# Staphylococcus aureus SAUSA300_0720 (Putative iron compound ABC transporter, ATP-binding protein)

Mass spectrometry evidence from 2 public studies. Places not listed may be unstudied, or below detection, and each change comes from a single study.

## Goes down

  Staphylococcus aureus USA300 Lac (JE2) cells; 6 µM L15 (5 h) vs DMSO: 2.6-fold (n=4)
  cells of Staphylococcus aureus USA300 LAC grown in TSB; 6 h vs 3 h of growth: 1.6-fold (n=4)
  cells of Staphylococcus aureus USA300 LAC grown in TSB; 16 h vs 3 h of growth: quantified only in 3 h (n=4)